Ttll7 Tubulin polyglutamylase TTLL7 in Mus musculus

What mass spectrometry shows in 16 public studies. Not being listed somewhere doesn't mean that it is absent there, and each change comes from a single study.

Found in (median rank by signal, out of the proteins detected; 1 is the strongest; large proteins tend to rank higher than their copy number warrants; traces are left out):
* bronchoalveolar lavage fluid [no. 97 of 150 (1 study)]
* cortical GFP-negative cells [no. 1200 of 3200 (1 study)]
* Neuro-2a cells [no. 3400 of 7200 (2 studies, 3100 to 3800)]
* dorsal root ganglion [no. 4000 of 8800 (2 studies, 3600 to 4400)]
* cortical neurons [no. 5000 of 8600 (1 study)]
* striatum [no. 5000 of 8300 (2 studies, 4400 to 5500)]
* spinal cord [no. 4600 of 6900 (1 study)]
* brain [no. 6000 of 9700 (2 studies, 5900 to 6200)]
* thalamus [no. 6100 of 8800 (1 study)]

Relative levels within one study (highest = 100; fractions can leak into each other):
* sciatic nerve 100, dorsal root ganglion 55, dorsal spinal cord 15

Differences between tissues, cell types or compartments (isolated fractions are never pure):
* Mus musculus; GFP-positive interneurons vs GFP-negative cells, both from sham mice: 1.7× higher (n=6)
* Mus musculus; dorsal spinal cord vs dorsal root ganglia: 3.7× lower (n=6)
* Mus musculus; cranial vs spinal motor neurons, both untreated at 0 h: 1.7× higher (n=2)

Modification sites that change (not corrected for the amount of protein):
* S442 phosphorylation (A4Q9F0): hippocampus of adult male C57BL/6N mice; pilocarpine-induced status epilepticus vs mock treatment, both 4 h after, diazepam given to both: 1.5× higher (n=4)
* S666 phosphorylation (A4Q9F0): cultured hippocampal neurons from mouse embryos (DIV21); high KCl (56 mM, 5 min) vs low KCl (5.6 mM, 5 min): 1.9× lower (n=4)